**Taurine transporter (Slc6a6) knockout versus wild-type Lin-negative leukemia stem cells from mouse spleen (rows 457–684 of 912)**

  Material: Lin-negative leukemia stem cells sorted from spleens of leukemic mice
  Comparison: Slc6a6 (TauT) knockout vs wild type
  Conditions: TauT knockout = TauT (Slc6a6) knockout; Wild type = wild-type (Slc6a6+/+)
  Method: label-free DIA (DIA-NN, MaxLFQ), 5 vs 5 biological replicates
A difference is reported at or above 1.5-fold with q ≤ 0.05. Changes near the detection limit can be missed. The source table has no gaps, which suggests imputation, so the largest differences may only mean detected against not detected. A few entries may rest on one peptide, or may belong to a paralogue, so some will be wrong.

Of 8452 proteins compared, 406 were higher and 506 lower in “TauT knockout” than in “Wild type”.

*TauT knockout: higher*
  Sgk3 (Serine/threonine-protein kinase Sgk3) | 1.9-fold
  Naaa (N-acylethanolamine-hydrolyzing acid amidase) | 1.9-fold
  Dip2b (Disco-interacting protein 2 homolog B) | 1.9-fold
  Bst2 (Bone marrow stromal antigen 2) | 1.9-fold
  Aplp2 (Amyloid beta precursor like protein 2) | 1.9-fold
  Smtn (Smoothelin) | 1.9-fold
  Plcg1 (1-phosphatidylinositol 4,5-bisphosphate phosphodiesterase gamma-1) | 1.9-fold
  Ugdh (UDP-glucose 6-dehydrogenase) | 1.9-fold
  Tk1 (Thymidine kinase, cytosolic) | 1.9-fold
  Ell2 (RNA polymerase II elongation factor ELL2) | 1.9-fold
  Sumf1 (Formylglycine-generating enzyme) | 1.9-fold
  Add2 (Beta-adducin) | 1.9-fold
  Parp14 (Protein mono-ADP-ribosyltransferase PARP14) | 1.9-fold
  Map3k1 (Mitogen-activated protein kinase kinase kinase 1) | 1.9-fold
  Dtl (Denticleless protein homolog) | 1.9-fold
  Ctsb (Cathepsin B) | 1.9-fold
  Susd2 (Sushi domain-containing protein 2) | 1.8-fold
  Hsd17b11 (Estradiol 17-beta-dehydrogenase 11) | 1.8-fold
  Gimap4 (GTPase IMAP family member 4) | 1.8-fold
  Irgm2 (Immunity-related GTPase family M protein 2) | 1.8-fold
  Sphk1 (Sphingosine kinase 1) | 1.8-fold
  Hpn (Serine protease hepsin) | 1.8-fold
  Tmx4 (Thioredoxin-related transmembrane protein 4) | 1.8-fold
  Ube2l6 (Ubiquitin/ISG15-conjugating enzyme E2 L6) | 1.8-fold
  Irgm1 (Immunity-related GTPase family M protein 1) | 1.8-fold
  Arl4a (ADP-ribosylation factor-like protein 4A) | 1.8-fold
  Agpat2 (1-acyl-sn-glycerol-3-phosphate acyltransferase beta) | 1.8-fold
  Trim21 (E3 ubiquitin-protein ligase TRIM21) | 1.8-fold
  Mns1 (Meiosis-specific nuclear structural protein 1) | 1.8-fold
  Ldlr (Low-density lipoprotein receptor) | 1.8-fold
  H2-Q8 (H-2 class I histocompatibility antigen, Q8 alpha chain) | 1.8-fold
  Nudt19 (Acyl-coenzyme A diphosphatase NUDT19) | 1.8-fold
  Oas1a (2'-5'-oligoadenylate synthase 1A) | 1.8-fold
  Cnn3 (Calponin-3) | 1.8-fold
  C2cd2 (C2 domain-containing protein 2) | 1.8-fold
  Abcd1 (ATP-binding cassette sub-family D member 1) | 1.8-fold
  Sh3bp2 (SH3 domain-binding protein 2) | 1.8-fold
  Chd7 (Chromodomain-helicase-DNA-binding protein 7) | 1.8-fold
  Cmpk2 (UMP-CMP kinase 2, mitochondrial) | 1.8-fold
  Pfn2 (Profilin-2) | 1.8-fold
  Hpcal1 (Hippocalcin-like protein 1) | 1.8-fold
  Cnp (2',3'-cyclic-nucleotide 3'-phosphodiesterase) | 1.8-fold
  Cd38 (ADP-ribosyl cyclase/cyclic ADP-ribose hydrolase 1) | 1.8-fold
  Serinc5 (Serine incorporator 5) | 1.7-fold
  Ect2 (Protein ECT2) | 1.7-fold
  Plpp1 (Phospholipid phosphatase 1) | 1.7-fold
  Pcyox1 (Prenylcysteine oxidase 1) | 1.7-fold
  Btnl10 (Butyrophilin-like protein 10) | 1.7-fold
  Nectin2 (Nectin-2) | 1.7-fold
  Scarb2 (Lysosome membrane protein 2) | 1.7-fold
  Rybp (RING1 and YY1-binding protein) | 1.7-fold
  Cd1d1 (Antigen-presenting glycoprotein CD1d1) | 1.7-fold
  Odf2 (Outer dense fiber protein 2) | 1.7-fold
  Ldlrap1 (Low density lipoprotein receptor adapter protein 1) | 1.7-fold
  Fam83d (Protein FAM83D) | 1.7-fold
  Pdlim1 (PDZ and LIM domain protein 1) | 1.7-fold
  Snx7 (Sorting nexin-7) | 1.7-fold
  C2cd4a (C2 calcium-dependent domain-containing 4A) | 1.7-fold
  Aim2 (Interferon-inducible protein AIM2) | 1.7-fold
  Parp9 (Protein mono-ADP-ribosyltransferase PARP9) | 1.7-fold
  Dipk1a (Divergent protein kinase domain 1A) | 1.7-fold
  Aurka (Aurora kinase A) | 1.7-fold
  Il17ra (Interleukin-17 receptor A) | 1.7-fold
  Slc22a21/Slc22a5 (Solute carrier family 22 member 21) | 1.7-fold
  Slc35f6 (Solute carrier family 35 member F6) | 1.7-fold
  Kbtbd7 (Kelch repeat and BTB (POZ) domain-containing 7) | 1.7-fold
  Slc38a1 (Sodium-coupled neutral amino acid symporter 1) | 1.7-fold
  Cdc6 (Cell division control protein 6 homolog) | 1.7-fold
  Skp2 (S-phase kinase-associated protein 2) | 1.7-fold
  Pxk (PX domain-containing protein kinase-like protein) | 1.7-fold
  Fam210b (Protein FAM210B, mitochondrial) | 1.7-fold
  Lrrc8d (Volume-regulated anion channel subunit LRRC8D) | 1.7-fold
  Sdcbp (Syntenin-1) | 1.7-fold
  Acsl1 (Long-chain-fatty-acid--CoA ligase 1) | 1.7-fold
  Rras2 (Ras-related protein R-Ras2) | 1.7-fold
  Sec61a2 (Protein transport protein Sec61 subunit alpha isoform 2) | 1.7-fold
  Ifngr1 (Interferon gamma receptor 1) | 1.7-fold
  Stx7 (Syntaxin-7) | 1.7-fold
  Fam241a (Uncharacterized protein FAM241A) | 1.7-fold
  Oat (Ornithine aminotransferase, mitochondrial) | 1.7-fold
  Rrm2 (Ribonucleoside-diphosphate reductase subunit M2) | 1.7-fold
  Lrr1 (Leucine-rich repeat protein 1) | 1.7-fold
  Cnnm4 (Metal transporter CNNM4) | 1.7-fold
  Lhfpl2 (LHFPL tetraspan subfamily member 2 protein) | 1.6-fold
  Zhx3 (Zinc fingers and homeoboxes protein 3) | 1.6-fold
  B2m (Beta-2-microglobulin) | 1.6-fold
  Cobll1 (Cordon-bleu protein-like 1) | 1.6-fold
  Slc29a1 (Equilibrative nucleoside transporter 1) | 1.6-fold
  Nfat5 (Nuclear factor of activated T-cells 5) | 1.6-fold
  Uap1 (UDP-N-acetylhexosamine pyrophosphorylase) | 1.6-fold
  Blvrb (Flavin reductase (NADPH)) | 1.6-fold
  Tmcc1 (Transmembrane and coiled-coil domains protein 1) | 1.6-fold
  H2-T24 (Histocompatibility 2, T region locus 24) | 1.6-fold
  Daglb (Diacylglycerol lipase-beta) | 1.6-fold
  Hmox1 (Heme oxygenase 1) | 1.6-fold
  Tmem238 (Transmembrane protein 238) | 1.6-fold
  Slc38a7 (Sodium-coupled neutral amino acid transporter 7) | 1.6-fold
  Supt3 (SPT3, SAGA and STAGA complex component) | 1.6-fold
  Cep76 (Centrosomal protein of 76 kDa) | 1.6-fold
  Cnnm2 (Metal transporter CNNM2) | 1.6-fold
  Abca3 (Phospholipid-transporting ATPase ABCA3) | 1.6-fold
  Alad (Delta-aminolevulinic acid dehydratase) | 1.6-fold
  Ccdc88c (Protein Daple) | 1.6-fold
  Mfsd8 (Major facilitator superfamily domain-containing protein 8) | 1.6-fold
  Dab2ip (Disabled homolog 2-interacting protein) | 1.6-fold
  Uhrf1 (E3 ubiquitin-protein ligase UHRF1) | 1.6-fold
  Zmynd19 (Zinc finger MYND domain-containing protein 19) | 1.6-fold
  Eif2ak2 (Interferon-induced, double-stranded RNA-activated protein kinase) | 1.6-fold
  Slc39a11 (Zinc transporter ZIP11) | 1.6-fold
  Gga2 (ADP-ribosylation factor-binding protein GGA2) | 1.6-fold
  Sgpp1 (Sphingosine-1-phosphate phosphatase 1) | 1.6-fold
  Trex1 (Three-prime repair exonuclease 1) | 1.6-fold
  Fbxo11 (F-box only protein 11) | 1.6-fold
  Ahcyl2 (Putative adenosylhomocysteinase 3) | 1.6-fold

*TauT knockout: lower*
  Nfatc3 (Nuclear factor of activated T-cells, cytoplasmic 3) | 1.9-fold
  Dok2 (Docking protein 2) | 1.9-fold
  Ptger3 (Prostaglandin E2 receptor EP3 subtype) | 1.9-fold
  Sik3 (Serine/threonine-protein kinase SIK3) | 1.9-fold
  Pnp2 (Purine nucleoside phosphorylase) | 1.9-fold
  Tjp2 (Tight junction protein 2) | 1.9-fold
  Magi3 (Membrane-associated guanylate kinase, WW and PDZ domain-containing protein 3) | 1.9-fold
  Vash1 (Tubulinyl-Tyr carboxypeptidase 1) | 1.9-fold
  Xylb (Xylulose kinase) | 1.9-fold
  Nfatc1 (Nuclear factor of activated T-cells, cytoplasmic 1) | 1.9-fold
  Tsc22d2 (TSC22 domain family protein 2) | 1.9-fold
  Cda (Cytidine deaminase) | 1.9-fold
  Nab2 (NGFI-A-binding protein 2) | 1.9-fold
  Vps37b (Vacuolar protein sorting-associated protein 37B) | 1.9-fold
  Gimap1 (GTPase IMAP family member 1) | 1.9-fold
  Itm2c (Integral membrane protein 2C) | 1.9-fold
  Ecm1 (Extracellular matrix protein 1) | 1.9-fold
  Spice1 (Spindle and centriole-associated protein 1) | 1.9-fold
  Tuba8 (Tubulin alpha-8 chain) | 1.9-fold
  Etv6 (Transcription factor ETV6) | 1.9-fold
  Faap20 (Fanconi anemia core complex-associated protein 20) | 1.9-fold
  Caap1 (Caspase activity and apoptosis inhibitor 1) | 1.9-fold
  Itga6 (Integrin alpha-6) | 1.9-fold
  Erich1 (Glutamate-rich 1) | 1.9-fold
  Pcmtd2 (Protein-L-isoaspartate O-methyltransferase domain-containing protein 2) | 1.9-fold
  Erg (Transcriptional regulator ERG) | 1.9-fold
  Arl6 (ADP-ribosylation factor-like protein 6) | 1.9-fold
  Coro2a (Coronin-2A) | 1.9-fold
  Sdr39u1 (Epimerase family protein SDR39U1) | 1.9-fold
  Furin (Furin) | 1.9-fold
  Man2a2 (Alpha-mannosidase 2x) | 1.9-fold
  Cish (Cytokine-inducible SH2-containing protein) | 1.9-fold
  Bpgm (Bisphosphoglycerate mutase) | 1.9-fold
  Nfkb2 (Nuclear factor NF-kappa-B p100 subunit) | 1.9-fold
  Pzp (Pregnancy zone protein) | 1.9-fold
  Mab21l2 (Protein mab-21-like 2) | 1.9-fold
  Tcp11l1 (T-complex protein 11-like protein 1) | 1.8-fold
  Dync2i2 (Cytoplasmic dynein 2 intermediate chain 2) | 1.8-fold
  Rgs18 (Regulator of G-protein signaling 18) | 1.8-fold
  Rab27b (Ras-related protein Rab-27B) | 1.8-fold
  Nol4l (Nucleolar protein 4-like) | 1.8-fold
  Vps13a (Intermembrane lipid transfer protein VPS13A) | 1.8-fold
  Gp5 (Platelet glycoprotein V) | 1.8-fold
  Pabir1 (P2R1A-PPP2R2A-interacting phosphatase regulator 1) | 1.8-fold
  Clstn3 (Calsyntenin-3) | 1.8-fold
  Znf18 (Zinc finger protein 18) | 1.8-fold
  Prcc (Papillary Renal Cell carcinoma (Translocation-associated)) | 1.8-fold
  C4b (Complement C4-B) | 1.8-fold
  Ccdc43 (Coiled-coil domain-containing protein 43) | 1.8-fold
  Dlg3 (Disks large homolog 3) | 1.8-fold
  Cd72 (B-cell differentiation antigen CD72) | 1.8-fold
  Irf2bpl (Probable E3 ubiquitin-protein ligase IRF2BPL) | 1.8-fold
  Tcp11l2 (T-complex protein 11-like protein 2) | 1.8-fold
  Fyb1 (FYN-binding protein 1) | 1.8-fold
  Ntmt1 (N-terminal Xaa-Pro-Lys N-methyltransferase 1) | 1.8-fold
  Rinl (Ras and Rab interactor-like protein) | 1.8-fold
  Nckap5l (Nck-associated protein 5-like) | 1.8-fold
  Nprl3 (GATOR1 complex protein NPRL3) | 1.8-fold
  Caskin2 (Caskin-2) | 1.8-fold
  Tsr2 (Pre-rRNA-processing protein TSR2 homolog) | 1.8-fold
  Eml4 (Echinoderm microtubule-associated protein-like 4) | 1.8-fold
  Pdcd4 (Programmed cell death protein 4) | 1.8-fold
  Sord (Sorbitol dehydrogenase) | 1.8-fold
  Ttc39a (Tetratricopeptide repeat protein 39A) | 1.8-fold
  Acad12 (Acyl-Coenzyme A dehydrogenase family, member 12) | 1.8-fold
  Tmem143 (Transmembrane protein 143) | 1.8-fold
  Ciz1 (CDKN1A-interacting zinc finger protein 1) | 1.8-fold
  Ighg1 (Ig gamma-1 chain C region, membrane-bound form) | 1.8-fold
  Tmem237 (Transmembrane protein 237) | 1.8-fold
  Impact (Protein IMPACT) | 1.8-fold
  Mboat7 (Membrane-bound acylglycerophosphatidylinositol O-acyltransferase MBOAT7) | 1.8-fold
  Lysmd1 (LysM and putative peptidoglycan-binding domain-containing protein 1) | 1.8-fold
  Bicd1 (Protein bicaudal D homolog 1) | 1.8-fold
  Mpp7 (MAGUK p55 subfamily member 7) | 1.8-fold
  Pomk (Protein O-mannose kinase) | 1.8-fold
  Prr3 (Proline-rich protein 3) | 1.8-fold
  Lyrm1 (LYR motif-containing protein 1) | 1.8-fold
  Glipr1 (Glioma pathogenesis-related protein 1) | 1.8-fold
  Usp32 (Ubiquitin carboxyl-terminal hydrolase 32) | 1.8-fold
  Efnb1 (Ephrin-B1) | 1.8-fold
  Spred2 (Sprouty-related, EVH1 domain-containing protein 2) | 1.8-fold
  Synrg (Synergin gamma) | 1.8-fold
  Fyttd1 (UAP56-interacting factor) | 1.8-fold
  Bloc1s2 (Biogenesis of lysosome-related organelles complex 1 subunit 2) | 1.8-fold
  Ndrg3 (Protein NDRG3) | 1.8-fold
  Rfx7 (DNA-binding protein RFX7) | 1.8-fold
  Ctla2a (Protein CTLA-2-alpha) | 1.8-fold
  Fam118a (Protein FAM118A) | 1.8-fold
  Hint2 (Adenosine 5'-monophosphoramidase HINT2) | 1.8-fold
  Ahr (Aryl hydrocarbon receptor) | 1.7-fold
  Kalrn (Kalirin) | 1.7-fold
  Ncoa3 (Nuclear receptor coactivator 3) | 1.7-fold
  Spns2 (Sphingosine-1-phosphate transporter SPNS2) | 1.7-fold
  Ccdc82 (Coiled-coil domain-containing protein 82) | 1.7-fold
  Acad10 (Acyl-CoA dehydrogenase family member 10) | 1.7-fold
  P2ry1 (P2Y purinoceptor 1) | 1.7-fold
  Stap1 (Signal-transducing adaptor protein 1) | 1.7-fold
  Cenpt (Centromere protein T) | 1.7-fold
  Nt5c3a (Cytosolic 5'-nucleotidase 3A) | 1.7-fold
  Map3k5 (Mitogen-activated protein kinase kinase kinase 5) | 1.7-fold
  R3hdm4 (R3H domain-containing protein 4) | 1.7-fold
  Mef2d (Myocyte-specific enhancer factor 2D) | 1.7-fold
  Gstt3 (Glutathione S-transferase theta-3) | 1.7-fold
  Cfh (Complement factor H) | 1.7-fold
  Arl2bp (ADP-ribosylation factor-like protein 2-binding protein) | 1.7-fold
  Ccdc28a (Coiled-coil domain-containing 28A) | 1.7-fold
  Septin1 (Septin-1) | 1.7-fold
  Lrrfip2 (Leucine-rich repeat flightless-interacting protein 2) | 1.7-fold
  Tbc1d22b (TBC1 domain family, member 22B) | 1.7-fold
  Arfip2 (Arfaptin-2) | 1.7-fold
  Bora (Protein aurora borealis) | 1.7-fold
  Pigp (Phosphatidylinositol N-acetylglucosaminyltransferase subunit P) | 1.7-fold
  Fam177a1 (Protein FAM177A1) | 1.7-fold
  Hdac5 (Histone deacetylase 5) | 1.7-fold